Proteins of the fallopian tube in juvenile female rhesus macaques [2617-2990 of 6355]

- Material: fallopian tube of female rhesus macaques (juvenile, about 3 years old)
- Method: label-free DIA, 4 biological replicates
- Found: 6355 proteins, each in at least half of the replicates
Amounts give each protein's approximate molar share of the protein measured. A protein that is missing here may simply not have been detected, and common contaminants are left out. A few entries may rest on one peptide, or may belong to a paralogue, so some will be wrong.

rank,id,name,share (ppm),detected in
2617,RAP2B,Ras-related protein Rap-2,16,4/4
2618,MRPL17,Large ribosomal subunit protein bL17m,16,3/4
2619,RSL1D1,Ribosomal L1 domain-containing protein 1,16,4/4
2620,A0A1D5Q690,,16,4/4
2621,PCNX1,Pecanex-like protein,16,4/4
2622,LRBA,Lipopolysaccharide-responsive and beige-like anchor protein,16,4/4
2623,SRPX,Sushi repeat containing protein X-linked,16,4/4
2624,PDGFRB,Platelet-derived growth factor receptor beta,16,4/4
2625,G7NA88,,16,4/4
2626,RANGAP1,Ran GTPase-activating protein 1,16,4/4
2627,LMAN2L,"Lectin, mannose binding 2 like",15,4/4
2628,PFKP,ATP-dependent 6-phosphofructokinase,15,4/4
2629,A0A1D5RHG2,,15,4/4
2630,PADI2,Protein-arginine deiminase,15,4/4
2631,RBM22,Pre-mRNA-splicing factor RBM22,15,4/4
2632,F7G2K5,,15,4/4
2633,TBL1X,Transducin beta like 1 X-linked,15,4/4
2634,TOR1AIP2,Torsin A interacting protein 2,15,4/4
2635,CDH11,Cadherin 11,15,4/4
2636,PAPSS1,Bifunctional 3'-phosphoadenosine 5'-phosphosulfate synthase 1,15,4/4
2637,A0A1D5RBN3,,15,3/4
2638,ACTR10,Actin-related protein 10,15,4/4
2639,MAPKAPK2,non-specific serine/threonine protein kinase,15,2/4
2640,GPX4,Glutathione peroxidase,15,4/4
2641,H9FWY4,,15,4/4
2642,BCL7A,B-cell CLL/lymphoma 7 protein family member A,15,4/4
2643,A0A1D5QIV8,,15,4/4
2644,F7G5G8,,15,3/4
2645,XPC,p125,15,3/4
2646,NAB2,NGFI-A binding protein 2,15,4/4
2647,BTF3,Transcription factor BTF3,15,4/4
2648,SLC22A3,Solute carrier family 22 member 3,15,3/4
2649,SPOCK2,Testican-2,15,3/4
2650,ATG3,Ubiquitin-like-conjugating enzyme ATG3,15,4/4
2651,UCHL5,ubiquitinyl hydrolase 1,15,4/4
2652,A0A1D5RL09,,15,4/4
2653,A0A1D5Q633,,15,4/4
2654,FABP1,"Fatty acid-binding protein, liver",15,2/4
2655,XPNPEP2,Xaa-Pro aminopeptidase 2,15,4/4
2656,SON,Protein SON isoform F,15,4/4
2657,VWA5A,von Willebrand factor A domain-containing protein 5A,15,3/4
2658,F6T7J4,,15,4/4
2659,A0A0H4LJI9,Immunglobulin light chain variable region,15,4/4
2660,LOC114669852,Reticulocalbin-3,15,4/4
2661,F6TS77,,15,3/4
2662,F7BG53,,15,4/4
2663,RAE1,Rae1 protein homolog,15,4/4
2664,SEH1L,Nucleoporin SEH1,15,4/4
2665,OSBPL2,Oxysterol-binding protein,15,4/4
2666,NRAS,small monomeric GTPase,15,4/4
2667,A0A1D5RJ26,,15,4/4
2668,PPIE,Peptidyl-prolyl cis-trans isomerase E,15,3/4
2669,GUSB,Beta-glucuronidase,15,4/4
2670,DENND2A,DENN domain containing 2A,15,4/4
2671,CPS1,"Carbamoyl-phosphate synthase [ammonia], mitochondrial",15,3/4
2672,RAB34,Ras-related protein Rab-34,15,4/4
2673,EIF3M,Eukaryotic translation initiation factor 3 subunit M,15,3/4
2674,RP2,Protein XRP2,15,4/4
2675,SLK,non-specific serine/threonine protein kinase,15,4/4
2676,VPS26B,"VPS26, retromer complex component B",15,3/4
2677,F6SI61,,15,4/4
2678,EXOC1,Exocyst complex component 1,15,4/4
2679,PRKRA,Interferon-inducible double-stranded RNA-dependent protein kinase activator A,15,4/4
2680,A0A1D5RGN4,,15,4/4
2681,STAT3,Signal transducer and activator of transcription,15,4/4
2682,LTF,Lactotransferrin,15,4/4
2683,MICAL3,F-actin monooxygenase,15,3/4
2684,EGK_06975,Vacuolar protein sorting-associated protein 11 homolog,15,4/4
2685,ST5,Suppression of tumorigenicity 5 protein isoform 1,15,4/4
2686,SLC25A20,Mitochondrial carnitine/acylcarnitine carrier protein,15,3/4
2687,EEF1E1,Eukaryotic translation elongation factor 1 epsilon-1,15,4/4
2688,POGLUT1,Protein O-glucosyltransferase 1,15,4/4
2689,CRTAC1,Cartilage acidic protein 1,15,4/4
2690,DAPK3,non-specific serine/threonine protein kinase,15,3/4
2691,CCDC22,Coiled-coil domain-containing protein 22,15,4/4
2692,UBAP2L,Ubiquitin associated protein 2 like,15,4/4
2693,GNAO1,Guanine nucleotide-binding protein G(o) subunit alpha,15,4/4
2694,PNPT1,"Polyribonucleotide nucleotidyltransferase 1, mitochondrial",15,4/4
2695,WRNIP1,ATPase WRNIP1,15,4/4
2696,GMDS,"GDP-mannose 4,6 dehydratase",15,4/4
2697,COQ6,"Ubiquinone biosynthesis monooxygenase COQ6, mitochondrial",15,4/4
2698,VPS13C,Vacuolar protein sorting 13 homolog C,15,4/4
2699,LOC706710,Large ribosomal subunit protein mL62,15,4/4
2700,F6Y5F5,,15,4/4
2701,F7FXC0,,15,4/4
2702,A0A1D5QQI2,,15,4/4
2703,DCAF8,Peroxisomal biogenesis factor 19,15,4/4
2704,A0A1D5QF55,,15,3/4
2705,ATXN2L,Ataxin 2 like,15,4/4
2706,GTPBP1,GTP-binding protein 1,15,4/4
2707,PTK2,Focal adhesion kinase 1,15,4/4
2708,NMRAL1,NmrA-like family domain-containing protein 1,15,4/4
2709,A0A1D5RFP2,,15,4/4
2710,RER1,Protein RER1,15,3/4
2711,ACAP2,"Arf-GAP with coiled-coil, ANK repeat and PH domain-containing protein",15,3/4
2712,ANO6,Anoctamin,15,4/4
2713,IRF9,Interferon regulatory factor 9,15,4/4
2714,MPC1,Mitochondrial pyruvate carrier,15,4/4
2715,A0A1D5Q5I4,,15,4/4
2716,RDH11,NADP-retinol dehydrogenase,15,4/4
2717,KYAT3,Kynurenine--oxoglutarate transaminase 3,15,4/4
2718,EGK_07387,Tenascin,15,4/4
2719,UBE2R2,E2 ubiquitin-conjugating enzyme,15,4/4
2720,A0A1D5QU76,Enolase-phosphatase 1,15,4/4
2721,GAPVD1,GTPase-activating protein and VPS9 domain-containing protein 1,15,4/4
2722,HDHD2,Haloacid dehalogenase-like hydrolase domain-containing protein 2,15,3/4
2723,AZGP1,Zinc-alpha-2-glycoprotein,15,4/4
2724,DLG1,Disks large homolog 1,15,4/4
2725,PRKAG1,5'-AMP-activated protein kinase subunit gamma-1,15,4/4
2726,BCAS2,Pre-mRNA-splicing factor SPF27,15,4/4
2727,FNBP1L,Protein Dr1,15,4/4
2728,PRKACA,cAMP-dependent protein kinase catalytic subunit alpha,15,4/4
2729,A0A1D5RKZ4,,15,4/4
2730,ABAT,4-aminobutyrate aminotransferase,15,4/4
2731,CHD4,Chromodomain-helicase-DNA-binding protein 4,15,4/4
2732,F7HMG3,,15,4/4
2733,A0A1D5R848,,15,4/4
2734,CHAMP1,Chromosome alignment-maintaining phosphoprotein 1,15,4/4
2735,TMOD2,Tropomodulin 2,15,4/4
2736,EGK_08755,Cytochrome c oxidase assembly factor 3,15,4/4
2737,ALAD,Delta-aminolevulinic acid dehydratase,15,4/4
2738,A0A1D5QXU6,,15,4/4
2739,A0A1D5Q043,,14,3/4
2740,A0A1D5Q3I6,,14,4/4
2741,MECR,"Enoyl-[acyl-carrier-protein] reductase, mitochondrial",14,4/4
2742,EIF2B3,Translation initiation factor eIF2B subunit gamma,14,4/4
2743,EGK_08879,Platelet endothelial cell adhesion molecule,14,4/4
2744,PRKAR1A,cAMP-dependent protein kinase type I-alpha regulatory subunit,14,4/4
2745,HOOK3,Protein Hook homolog 3,14,4/4
2746,A0A1D5QEL7,,14,4/4
2747,CRMP1,Dihydropyrimidinase-related protein 1,14,4/4
2748,TMX3,Protein disulfide-isomerase TMX3,14,4/4
2749,A0A1D5QUA2,,14,4/4
2750,POLR2L,"DNA-directed RNA polymerases I, II, and III subunit RPABC5",14,3/4
2751,SF3B5,Splicing factor 3B subunit 5,14,4/4
2752,CDC5L,Cell division cycle 5-like protein,14,4/4
2753,A0A1D5QWD2,,14,4/4
2754,LOC717946,U8 snoRNA-decapping enzyme,14,4/4
2755,MACF1,Microtubule-actin cross-linking factor 1 isoform a,14,4/4
2756,ARL6IP1,ARL6 interacting reticulophagy regulator 1,14,3/4
2757,ZFP36L2,mRNA decay activator protein ZFP36,14,4/4
2758,EGK_14429,Serine/threonine-protein kinase PRP4 homolog,14,4/4
2759,TSPYL5,Testis-specific Y-encoded-like protein 5,14,4/4
2760,EMG1,18S rRNA (pseudouridine(1248)-N1)-methyltransferase,14,3/4
2761,F7G828,,14,3/4
2762,F2,Prothrombin,14,4/4
2763,USP9X,ubiquitinyl hydrolase 1,14,4/4
2764,STX16,Aminopeptidase like 1,14,4/4
2765,A0A1D5QA12,,14,3/4
2766,DTD2,D-aminoacyl-tRNA deacylase 2,14,4/4
2767,GFRA1,GDNF family receptor alpha-1,14,2/4
2768,TM9SF4,Transmembrane 9 superfamily member,14,3/4
2769,COQ8A,"Atypical kinase COQ8A, mitochondrial",14,4/4
2770,EGK_03970,"Acyl-CoA synthetase short-chain family member 3, mitochondrial",14,4/4
2771,KIAA1217,Sickle tail protein homolog isoform 1,14,4/4
2772,F6S3T8,,14,4/4
2773,MAP2K6,mitogen-activated protein kinase kinase,14,4/4
2774,PFDN1,Prefoldin subunit 1,14,4/4
2775,CC2D1A,Coiled-coil and C2 domain-containing protein 1A,14,4/4
2776,EGK_02132,Translin-associated protein X,14,3/4
2777,MSH2,DNA mismatch repair protein,14,4/4
2778,DHRS7,Dehydrogenase/reductase 7,14,4/4
2779,PGK2,Phosphoglycerate kinase,14,4/4
2780,SMG6,Telomerase-binding protein EST1A,14,4/4
2781,PLSCR4,Phospholipid scramblase,14,4/4
2782,CARM1,Histone-arginine methyltransferase CARM1,14,4/4
2783,GLA,Alpha-galactosidase,14,4/4
2784,STRIP1,Striatin-interacting protein 1,14,4/4
2785,LOC695267,Supervillin,14,4/4
2786,RNASE4,Ribonuclease 4,14,4/4
2787,PRPF4,U4/U6 small nuclear ribonucleoprotein Prp4,14,4/4
2788,CTR9,RNA polymerase-associated protein CTR9 homolog,14,4/4
2789,F7CNH3,,14,4/4
2790,COQ4,"Ubiquinone biosynthesis protein COQ4 homolog, mitochondrial",14,3/4
2791,MYADM,Myeloid-associated differentiation marker,14,3/4
2792,NOP2,Nucleolar protein 1,14,4/4
2793,F7GLW7,,14,4/4
2794,UBQLN1,Ubiquilin 1,14,4/4
2795,A0A1D5R1G4,,14,4/4
2796,MORF4L2,Mortality factor 4-like protein 2,14,2/4
2797,FNBP1,Formin binding protein 1,14,4/4
2798,TXNRD2,thioredoxin-disulfide reductase (NADPH),14,4/4
2799,MIEN1,Migration and invasion enhancer 1,14,3/4
2800,LARP4B,La ribonucleoprotein 4B,14,2/4
2801,SGCD,Sarcoglycan delta,14,3/4
2802,PTGES2,Prostaglandin E synthase 2,14,4/4
2803,HDHD5,Haloacid dehalogenase-like hydrolase domain-containing 5,14,3/4
2804,UBXN6,UBX domain-containing protein 6,14,4/4
2805,LOC716188,Nipsnap homolog 3B,14,3/4
2806,EGK_14957,Adenosine 3'-phospho 5'-phosphosulfate transporter 1,14,3/4
2807,A0A0H4LDT8,Immunglobulin light chain variable region,14,3/4
2808,PIR,Pirin,14,4/4
2809,NUP62,Nuclear pore glycoprotein p62,14,4/4
2810,RTN4IP1,"NAD(P)H oxidoreductase RTN4IP1, mitochondrial",14,3/4
2811,GUK1,Guanylate kinase,14,4/4
2812,PPOX,Protoporphyrinogen oxidase,14,4/4
2813,AGO2,Protein argonaute-2,14,4/4
2814,A0A1D5Q851,,14,4/4
2815,NECTIN2,Nectin cell adhesion molecule 2,14,4/4
2816,EGK_06982,NLR family member X1,14,4/4
2817,PEX10,Peroxisome biogenesis factor 10,14,3/4
2818,EGK_10213,Adhesion G protein-coupled receptor E5,14,4/4
2819,ECPAS,Proteasome adapter and scaffold protein ECM29,14,4/4
2820,PLS1,Plastin 1,14,4/4
2821,A0A1D5R7B2,,14,3/4
2822,ABRAXAS2,"Abraxas 2, BRISC complex subunit",14,4/4
2823,XRCC1,X-ray repair cross complementing 1,14,4/4
2824,A0A1D5QFG2,,14,4/4
2825,TAF15,TATA-box binding protein associated factor 15,14,4/4
2826,RBM17,Splicing factor 45,14,4/4
2827,NAALADL2,N-acetylated alpha-linked acidic dipeptidase like 2,14,4/4
2828,SPAG9,C-Jun-amino-terminal kinase-interacting protein 4,14,4/4
2829,SSBP3,Single stranded DNA binding protein 3,14,3/4
2830,CHD3,Chromodomain helicase DNA binding protein 3,14,3/4
2831,EGK_21395,Ig-like domain-containing protein,14,4/4
2832,PLRG1,Pleiotropic regulator 1,14,4/4
2833,H1FX,Histone H1x,14,3/4
2834,DPYS,Dihydropyrimidinase,14,3/4
2835,CYRIB,CYFIP related Rac1 interactor B,14,4/4
2836,A0A1D5QQL0,,14,3/4
2837,SEC23IP,SEC23-interacting protein,14,4/4
2838,DNALI1,Axonemal dynein light intermediate polypeptide 1,14,2/4
2839,EGK_06290,RRM domain-containing protein,14,4/4
2840,FAM82A2,Regulator of microtubule dynamics protein 3,14,4/4
2841,COPG2,Coatomer subunit gamma,14,3/4
2842,DNAJB6,DnaJ heat shock protein family (Hsp40) member B6,14,4/4
2843,NRM,Nurim,14,3/4
2844,DBN1,Drebrin,14,4/4
2845,A0A1D5Q761,,14,4/4
2846,A0A1D5QSH8,MICOS complex subunit MIC13,14,3/4
2847,F6ZWZ7,,14,3/4
2848,ABLIM1,Actin binding LIM protein 1,13,4/4
2849,BDH1,"D-beta-hydroxybutyrate dehydrogenase, mitochondrial",13,3/4
2850,RPS6KA3,Ribosomal protein S6 kinase,13,4/4
2851,HCLS1,Hematopoietic lineage cell-specific protein,13,4/4
2852,SRPRB,Signal recognition particle receptor subunit beta,13,4/4
2853,AAK1,AP2 associated kinase 1,13,4/4
2854,SVIL,Supervillin,13,4/4
2855,EDC4,Enhancer of mRNA-decapping protein 4,13,4/4
2856,EIF2D,Eukaryotic translation initiation factor 2D,13,3/4
2857,EBNA1BP2,rRNA-processing protein EBP2,13,4/4
2858,PSMB8,Proteasome subunit beta,13,4/4
2859,PDS5B,PDS5 cohesin associated factor B,13,4/4
2860,PSMD12,26S proteasome non-ATPase regulatory subunit 12,13,4/4
2861,EGK_13649,Argininosuccinate lyase,13,4/4
2862,STAM2,Signal transducing adaptor molecule 2,13,4/4
2863,EBLN2,Endogenous Bornavirus-like nucleoprotein 2,13,3/4
2864,SNX18,Sorting nexin 18,13,4/4
2865,A0A1D5QDE4,,13,3/4
2866,A0A1D5RI32,,13,4/4
2867,CLEC11A,C-type lectin domain family 11 member A,13,4/4
2868,MRPS9,Small ribosomal subunit protein uS9m,13,3/4
2869,LOC706971,Caspase-1,13,4/4
2870,RTF1,RNA polymerase-associated protein RTF1 homolog,13,4/4
2871,MASP2,Mannan-binding lectin serine protease 2,13,4/4
2872,A0A1D5R774,,13,3/4
2873,ZC2HC1A,Zinc finger C2HC domain-containing protein 1A,13,3/4
2874,ADAM17,Disintegrin and metalloproteinase domain-containing protein 17,13,3/4
2875,ALDH18A1,Delta-1-pyrroline-5-carboxylate synthase,13,4/4
2876,SMARCE1,SWI/SNF-related matrix-associated actin-dependent regulator of chromatin subfamily E member 1,13,4/4
2877,AGFG1,Arf-GAP domain and FG repeat-containing protein 1,13,4/4
2878,THOC6,THO complex subunit 6,13,4/4
2879,A0A1D5QKT2,,13,3/4
2880,A0A1D5QKM8,,13,4/4
2881,BOLA2,BolA-like protein 2,13,3/4
2882,SYNE2,Nesprin-2,13,4/4
2883,A0A1D5Q0R1,,13,2/4
2884,KDM1A,Lysine-specific histone demethylase,13,3/4
2885,F6W1Y8,,13,4/4
2886,RUSF1,RUS family member 1,13,4/4
2887,A0A1D5Q656,,13,4/4
2888,SPON1,Spondin-1,13,3/4
2889,FMR1,Fragile X messenger ribonucleoprotein 1,13,3/4
2890,ALOX5AP,Arachidonate 5-lipoxygenase-activating protein,13,4/4
2891,SMCHD1,Structural maintenance of chromosomes flexible hinge domain-containing protein 1,13,4/4
2892,C1QC,Complement C1q C chain,13,4/4
2893,WASH1,WAS protein family homolog 1,13,4/4
2894,REXO2,"Oligoribonuclease, mitochondrial",13,4/4
2895,DCAKD,Dephospho-CoA kinase domain-containing protein,13,3/4
2896,WDR54,WD repeat domain 54,13,4/4
2897,A0A1D5RI42,,13,3/4
2898,PPAT,Amidophosphoribosyltransferase,13,4/4
2899,MPRIP,Myosin phosphatase Rho-interacting protein,13,4/4
2900,DNAJC19,Mitochondrial import inner membrane translocase subunit TIM14,13,4/4
2901,PRRC2C,Proline rich coiled-coil 2C,13,4/4
2902,EXOC7,Exocyst complex component 7,13,4/4
2903,SRRM1,Serine and arginine repetitive matrix 1,13,3/4
2904,C14H11orf54,Mediator complex subunit 17,13,4/4
2905,A0A1D5QTV7,,13,4/4
2906,F7CRY1,,13,4/4
2907,STARD9,StAR-related lipid transfer protein 9,13,3/4
2908,IGFBP5,Insulin-like growth factor-binding protein 5,13,3/4
2909,VRK1,Serine/threonine-protein kinase VRK1,13,4/4
2910,SCAMP3,Secretory carrier-associated membrane protein,13,3/4
2911,EGK_07722,Endoplasmic reticulum metallopeptidase 1,13,4/4
2912,EGK_09827,WD repeat-containing protein 18,13,4/4
2913,BOK,Bcl-2-related ovarian killer protein,13,4/4
2914,PMPCA,Mitochondrial-processing peptidase subunit alpha,13,3/4
2915,VPS28,Vacuolar protein sorting-associated protein 28 homolog,13,3/4
2916,EGK_20887,Lysosome-associated membrane glycoprotein 2,13,4/4
2917,YTHDF3,YTH domain-containing family protein,13,4/4
2918,SNRPB2,Small nuclear ribonucleoprotein polypeptide B2,13,4/4
2919,NUP214,Nuclear pore complex protein Nup214,13,4/4
2920,A0A1D5RI85,,13,4/4
2921,FBLN2,Fibulin-2,13,4/4
2922,A0A1D5Q335,,13,4/4
2923,ERO1A,ERO1-like protein alpha,13,4/4
2924,DNAJB2,DnaJ heat shock protein family (Hsp40) member B2,13,4/4
2925,DDX19A,RNA helicase,13,4/4
2926,RHOB,Rho-related GTP-binding protein RhoB,13,4/4
2927,DNAAF1,Dynein axonemal assembly factor 1,13,3/4
2928,MRPS27,Small ribosomal subunit protein mS27,13,3/4
2929,ANKMY2,Ankyrin repeat and MYND domain-containing protein 2,13,4/4
2930,A0A1D5R698,,13,4/4
2931,LRRC57,Leucine-rich repeat-containing protein 57,13,4/4
2932,RUFY1,RUN and FYVE domain-containing protein 1,13,4/4
2933,GGCT,Gamma-glutamylcyclotransferase,13,4/4
2934,STON1,Stonin-1,13,4/4
2935,CHP1,Calcineurin like EF-hand protein 1,13,4/4
2936,PTBP3,Polypyrimidine tract-binding protein 3,13,3/4
2937,APCS,Pentraxin family member,13,4/4
2938,GSK3B,Glycogen synthase kinase-3 beta,13,4/4
2939,C1H1orf198,Chromosome 1 C1orf198 homolog,13,3/4
2940,LAMC2,Laminin subunit gamma-2,13,4/4
2941,MAFF,MAF bZIP transcription factor F,13,4/4
2942,CSDE1,Cold shock domain-containing protein E1,13,4/4
2943,RAB8A,small monomeric GTPase,13,4/4
2944,KLHDC4,Kelch domain containing 4,13,3/4
2945,EGK_01643,Bifunctional glutamate/proline--tRNA ligase,13,3/4
2946,CYTH3,Cytohesin 3,13,4/4
2947,F7B2W8,,13,4/4
2948,HDAC6,Protein deacetylase HDAC6,13,4/4
2949,DCUN1D1,DCN1-like protein,13,4/4
2950,LOC695047,Regulator of solute carriers 1,13,4/4
2951,FTO,Alpha-ketoglutarate-dependent dioxygenase FTO,13,4/4
2952,F7HS46,,13,4/4
2953,OAS1,2'-5' oligoadenylate synthase,13,3/4
2954,EFL1,Elongation factor like GTPase 1,13,4/4
2955,SEC61G,Protein transport protein Sec61 subunit gamma,13,4/4
2956,XPO7,Exportin 7,13,4/4
2957,HPD,4-hydroxyphenylpyruvate dioxygenase,13,4/4
2958,F6TM49,,13,4/4
2959,F7C878,,13,4/4
2960,SKIC3,Superkiller complex protein 3,13,4/4
2961,UBAC2,Ubiquitin-associated domain-containing protein 2,13,2/4
2962,NFIA,Nuclear factor 1,13,4/4
2963,RABL2B,"RAB, member of RAS onco family like 2B",13,3/4
2964,F7C5U8,,13,2/4
2965,F7EVM9,,13,4/4
2966,RECK,Reversion-inducing cysteine-rich protein with Kazal motifs,13,4/4
2967,PTP4A2,protein-tyrosine-phosphatase,13,4/4
2968,EGK_11058,NADP-retinol dehydrogenase,13,4/4
2969,FKBP5,peptidylprolyl isomerase,13,4/4
2970,DARS2,"Aspartate--tRNA ligase, mitochondrial",13,3/4
2971,IFT27,Intraflagellar transport protein 27 homolog,13,2/4
2972,SIRT5,"NAD-dependent protein deacylase sirtuin-5, mitochondrial",12,4/4
2973,NRF1,Nuclear respiratory factor 1,12,4/4
2974,YKT6,Synaptobrevin homolog YKT6,12,4/4
2975,A0A1D5QWW6,,12,4/4
2976,F6XLX1,,12,4/4
2977,UBE3A,Ubiquitin-protein ligase E3A,12,4/4
2978,PLEKHA5,Pleckstrin homology domain containing A5,12,4/4
2979,MBL1,Mannose-binding protein C,12,3/4
2980,TWF2,Twinfilin actin binding protein 2,12,4/4
2981,F6W1N3,,12,3/4
2982,FMO3,Flavin-containing monooxygenase,12,4/4
2983,PDK2,Protein-serine/threonine kinase,12,3/4
2984,ENO2,phosphopyruvate hydratase,12,4/4
2985,SIAE,Sialate O-acetylesterase,12,4/4
2986,RAP1GDS1,Rap1 GTPase-GDP dissociation stimulator 1,12,3/4
2987,FUCA2,Alpha-L-fucosidase,12,2/4
2988,MGST1,Microsomal glutathione S-transferase 1,12,4/4
2989,IGF2,Insulin-like growth factor 2,12,4/4
2990,TCAF2,TRPM8 channel associated factor 2,12,3/4